## Ankyrin-1 (ANK1) in Homo sapiens (entries 1 to 193 of 386)

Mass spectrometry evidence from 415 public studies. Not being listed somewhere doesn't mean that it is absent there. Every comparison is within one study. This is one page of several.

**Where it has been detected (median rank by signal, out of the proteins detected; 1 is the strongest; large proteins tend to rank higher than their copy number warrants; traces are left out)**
infected red blood cells (Plasmodium falciparum with Homo sapiens)	no. 12 of 1900 (1 study)
bone marrow reticulocytes	no. 15 of 1700 (1 study)
reticulocytes	no. 15 of 1200 (1 study)
red blood cells	no. 12 of 490 (9 studies, middle half 11 to 13)
blood	no. 29 of 950 (3 studies, 15 to 68)
UT-7 cells	no. 77 of 5900 (1 study)
lymph node perfusate	no. 49 of 1500 (1 study)
cerebral thrombus	no. 35 of 530 (1 study)
mural thrombus	no. 77 of 1700 (1 study)
anterior lens capsule	no. 150 of 5500 (1 study)
prostate tumor xenograft	no. 85 of 1500 (1 study)
decidua	no. 100 of 1900 (1 study)
jaw bone	no. 32 of 190 (1 study)
thrombus	no. 100 of 1800 (2 studies, 41 to 160)
temporal artery	no. 160 of 4200 (1 study)
skull bone marrow	no. 160 of 4300 (1 study)
skull	no. 180 of 4200 (2 studies, 170 to 200)
adrenal medulla	no. 140 of 2400 (1 study)
blood neutrophils	no. 200 of 4000 (3 studies, 140 to 3400)
vertebra bone marrow	no. 260 of 5400 (1 study)
pelvis	no. 260 of 5400 (1 study)
occipital artery	no. 240 of 4200 (1 study)
pelvis bone marrow	no. 270 of 5500 (1 study)
pleura	no. 300 of 5500 (1 study)
sural nerve	no. 120 of 920 (1 study)
synovial membrane	no. 340 of 7000 (1 study)
vertebra	no. 340 of 5700 (1 study)
cerebral arteries	no. 95 of 430 (1 study)
meninges	no. 240 of 2800 (2 studies, 190 to 300)
HEL92.1.7 cells	no. 400 of 5800 (1 study)
craniopharyngioma	no. 340 of 3600 (1 study)
sonicate fluid	no. 250 of 1900 (2 studies, 90 to 420)
brain capillary	no. 120 of 390 (1 study)
leukocytes	no. 180 of 880 (1 study)
surgical drain fluid	no. 250 of 1700 (1 study)
bone marrow plasma cells	no. 510 of 5900 (1 study)
skeletal muscle interstitial fluid	no. 130 of 380 (1 study)
head and neck squamous cell carcinoma tumor	no. 670 of 9200 (1 study)
drain fluid	no. 270 of 1500 (1 study)
carotid atherosclerotic plaque	no. 440 of 3000 (2 studies, 290 to 600)
lung	no. 460 of 3100 (9 studies, middle half 230 to 1100)
subcutaneous adipose tissue	no. 460 of 3100 (4 studies, 210 to 530)
SET-2 cells	no. 650 of 5900 (1 study)
spleen	no. 480 of 3200 (1 study)
peritoneum	no. 150 of 320 (1 study)
peripheral nerve	no. 180 of 450 (1 study)
blood platelets	no. 500 of 3200 (3 studies, 280 to 900)
placental villi (Homo sapiens with Zika virus)	no. 510 of 3200 (1 study)
abdominal aorta	no. 220 of 600 (1 study)
wound fluid	no. 260 of 750 (1 study)
Burkitt lymphoma tumor	no. 650 of 4900 (1 study)
hematopoietic stem cells	no. 560 of 3500 (1 study)
placental villi	no. 550 of 3200 (1 study)
platelets	no. 570 of 3300 (6 studies, 470 to 720)
breast	no. 670 of 4200 (4 studies, 180 to 3200)
peripheral blood AML blasts	no. 790 of 5500 (1 study)
lung tumor	no. 810 of 5700 (4 studies, 640 to 2400)
gingival crevicular fluid (Homo sapiens with microbial community)	no. 530 of 2500 (1 study)
thoracic aorta	no. 900 of 6800 (1 study)
uterosacral ligament	no. 330 of 870 (1 study)
visceral adipose tissue	no. 560 of 2300 (3 studies, 460 to 960)
Purkinje cells	no. 690 of 3400 (1 study)
adrenal gland	no. 950 of 6300 (3 studies, 900 to 2000)
metastatic pancreatic ductal adenocarcinoma tumor	no. 1000 of 7000 (1 study)
medulloblastoma tumor	no. 1100 of 8300 (1 study)
glioblastoma cells	no. 1000 of 6400 (5 studies, 250 to 4400)
bronchoalveolar lavage fluid	no. 870 of 4600 (1 study)
white matter	no. 1100 of 6900 (1 study)
kidney tubulointerstitium	no. 1100 of 6800 (1 study)
HFFF-TERT fibroblasts (Homo sapiens with Human betaherpesvirus 5)	no. 1200 of 7800 (1 study)
lung fibroblasts on scaffold	no. 270 of 390 (1 study)
imBMEP-A cells	no. 820 of 3500 (1 study)
prefrontal cortex	no. 1300 of 8500 (1 study)
cerebellar cortex	no. 550 of 1500 (1 study)
cerebellum	no. 880 of 3700 (5 studies, 120 to 1200)
left atrium	no. 1100 of 5300 (1 study)
paraganglioma	no. 870 of 3500 (1 study)
medulloblastoma	no. 1300 of 7700 (2 studies, 1100 to 1600)
HEL cells	no. 1100 of 5500 (1 study)
bile	no. 690 of 2000 (2 studies, 470 to 920)
skin	no. 770 of 2400 (12 studies, middle half 430 to 1700)
coronary artery	no. 470 of 880 (1 study)
K562 cells	no. 1200 of 6000 (22 studies, middle half 560 to 1700)
gingiva	no. 620 of 1400 (1 study)
blood plasma	no. 490 of 840 (1 study)
meningioma	no. 690 of 1600 (2 studies, 270 to 1100)
muscle-tendon tissue	no. 950 of 3000 (1 study)
thyroid gland	no. 1100 of 4100 (2 studies, 670 to 1600)
nasal mucosa	no. 1100 of 4000 (1 study)
acute myeloid leukemia cells	no. 1100 of 4300 (1 study)
left ventricle	no. 1400 of 6200 (3 studies, 1100 to 1400)
gingival crevicular fluid	no. 530 of 880 (1 study)
skeletal muscle	no. 820 of 2100 (16 studies, middle half 500 to 1300)
aqueous humor	no. 500 of 780 (1 study)
pancreas	no. 1200 of 4200 (2 studies, 870 to 1400)
fibroblasts (Homo sapiens with Murine respirovirus)	no. 1500 of 7300 (1 study)
infrarenal aorta	no. 880 of 2300 (1 study)
MEG-01 cells	no. 1600 of 7300 (2 studies, 1100 to 2000)
epithelium overlying fibroblastic foci	no. 930 of 2500 (1 study)
blood serum	no. 550 of 890 (2 studies, 270 to 830)
colon	no. 1200 of 4600 (4 studies, 410 to 1800)
right atrium	no. 1300 of 5200 (2 studies)
myocardium	no. 1000 of 2800 (1 study)
melanoma	no. 1500 of 6100 (2 studies, 880 to 2100)
H460 cells	no. 1600 of 6500 (1 study)
oral squamous cell carcinoma	no. 1300 of 4600 (1 study)
type 2 skeletal muscle fibers	no. 840 of 1900 (1 study)
peripheral blood leukemia cells	no. 1500 of 5600 (3 studies, 1400 to 2300)
cerebrospinal fluid	no. 640 of 1000 (1 study)
Hs 766T cells	no. 980 of 2400 (2 studies, 660 to 1300)
skeletal muscle fibers	no. 1000 of 2400 (4 studies, 820 to 1100)
NALM-6 cells	no. 1800 of 8100 (1 study)
thyroid	no. 920 of 1900 (3 studies, 260 to 1100)
brain	no. 1400 of 4500 (4 studies, 740 to 2100)
BT-549 cells	no. 1800 of 7000 (3 studies, 1200 to 3600)
high-grade glioma	no. 1400 of 4600 (1 study)
outer annulus fibrosus	no. 840 of 1500 (1 study)
type 1 skeletal muscle fibers	no. 940 of 1900 (1 study)
SW1990 cells	no. 1800 of 7000 (1 study)
liver metastasis	no. 1900 of 7000 (1 study)
HFFF2 cells	no. 1900 of 6700 (1 study)
placenta	no. 1000 of 2000 (2 studies, 850 to 1200)
alveoli	no. 890 of 1400 (1 study)
mitral valve	no. 1300 of 3000 (1 study)
tumor	no. 1900 of 6200 (1 study)
esophagus	no. 1900 of 5800 (3 studies, 1800 to 2300)
BxPC-3 cells	no. 1500 of 3400 (2 studies)
glioblastoma tumor	no. 1500 of 3100 (1 study)
pancreatic cancer cells	no. 2200 of 7000 (2 studies, 1800 to 2600)
cartilage chondrocytes	no. 1500 of 3100 (1 study)
IGROV1 cells	no. 1900 of 5200 (1 study)
melanoma tumor	no. 1400 of 2700 (1 study)
colon submucosa/wall	no. 1500 of 3000 (1 study)
colon mucosa	no. 1700 of 3700 (4 studies, 1200 to 2800)
neutrophils	no. 1900 of 5000 (1 study)
soleus muscle	no. 1900 of 4700 (2 studies, 920 to 2800)
frontal cortex	no. 1700 of 3900 (4 studies, 1300 to 2300)
HFFF2 cells (Homo sapiens with Human betaherpesvirus 5)	no. 2300 of 6800 (1 study)
cerebral cortex	no. 2100 of 5500 (4 studies, 1700 to 3500)
occipital cortex	no. 1700 of 3800 (1 study)
heart left ventricle	no. 2300 of 6800 (2 studies, 1900 to 2700)
urinary bladder	no. 1900 of 4600 (1 study)
olfactory mucosa	no. 1600 of 3300 (1 study)
pancreatic neuroendocrine neoplasm	no. 2400 of 7000 (1 study)
MIA PaCa-2 cells	no. 2200 of 6100 (9 studies, middle half 1200 to 2800)
brainstem	no. 1800 of 4000 (1 study)
uterine fluid	no. 1400 of 2400 (1 study)
testis	no. 2200 of 5700 (1 study)
liver	no. 2000 of 4900 (15 studies, middle half 1100 to 2300)
fibroblasts	no. 2500 of 7000 (2 studies, 1600 to 3300)
premotor cortex	no. 1800 of 3700 (1 study)
pancreatic tumor	no. 2700 of 8200 (2 studies, 2400 to 3000)
HL-60 cells	no. 1600 of 2800 (2 studies, 1300 to 1900)
ovarian clear cell carcinoma cells	no. 2400 of 6100 (1 study)
dentate gyrus	no. 2100 of 4900 (1 study)
parietal cortex	no. 1900 of 3700 (1 study)
cardiac organoids	no. 2500 of 6600 (1 study)
AML cells	no. 2400 of 6000 (1 study)
AsPC-1 cells	no. 2300 of 5300 (2 studies, 2300 to 2400)
tonsil	no. 1900 of 3600 (2 studies, 790 to 3100)
iPSC-derived astrocytes (Homo sapiens with JC polyomavirus)	no. 2800 of 7600 (1 study)
HFFF-TERT fibroblasts (Homo sapiens with human cytomegalovirus)	no. 2500 of 5800 (1 study)
temporal lobe	no. 2000 of 3800 (1 study)
SaOS-2 cells	no. 2800 of 7000 (1 study)
interventricular septum	no. 2500 of 5400 (1 study)
peripheral blood mononuclear cells	no. 2700 of 6300 (3 studies, 150 to 3100)
TT cells	no. 3100 of 8100 (1 study)
SCC61 cells	no. 2000 of 3300 (1 study)
ovarian carcinoma	no. 2300 of 4400 (1 study)
SCaBER cells	no. 2600 of 5400 (1 study)
substantia nigra	no. 2500 of 5000 (2 studies, 1800 to 3200)
A2780 cells	no. 2500 of 4900 (1 study)
BJ-5ta cells	no. 2800 of 6400 (1 study)
KURAMOCHI cells	no. 2600 of 5100 (1 study)
CD8+ T cell clones	no. 1900 of 2800 (1 study)
aortic valve	no. 2200 of 3800 (1 study)
dental pulp stem cells	no. 2400 of 4400 (1 study)
COR-L24 cells	no. 3400 of 8500 (1 study)
OVSAHO cells	no. 2600 of 5000 (1 study)
ovarian tumor	no. 3200 of 7300 (3 studies, 2400 to 3700)
motor cortex	no. 2100 of 3000 (1 study)
heart	no. 2500 of 4400 (2 studies, 2200 to 2800)
cerebral organoids	no. 2700 of 5100 (2 studies, 1700 to 3700)
hippocampus	no. 2600 of 4500 (2 studies, 2300 to 2900)
kidney tubules	no. 2800 of 5000 (1 study)
colorectal adenoma	no. 2900 of 5200 (2 studies, 2400 to 3500)
Merkel cell carcinoma xenograft tumor (Homo sapiens with Mus musculus)	no. 4200 of 11000 (1 study)
Hs 578T cells	no. 3000 of 5500 (1 study)
rectal cancer	no. 2600 of 4000 (1 study)
T cells	no. 2600 of 4000 (1 study)
HCT116 cells	no. 4400 of 11000 (1 study)
temporal cortex	no. 3000 of 4800 (2 studies, 2700 to 3200)
Huh7 cells (Homo sapiens with Severe acute respiratory syndrome coronavirus 2)	no. 2800 of 4200 (1 study)